**Glycine max LOC100819985 (Alpha-L-fucosidase) [A0A0R0ELP2]**

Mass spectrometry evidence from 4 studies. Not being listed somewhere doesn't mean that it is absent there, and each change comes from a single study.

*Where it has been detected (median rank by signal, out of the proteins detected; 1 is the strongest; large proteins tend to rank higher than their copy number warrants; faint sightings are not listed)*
seed	no. 1500 of 3500 (1 study)
alternative protein food	no. 1800 of 4300 (1 study)
radicle	no. 1900 of 3100 (1 study)
leaf	no. 3100 of 7200 (1 study)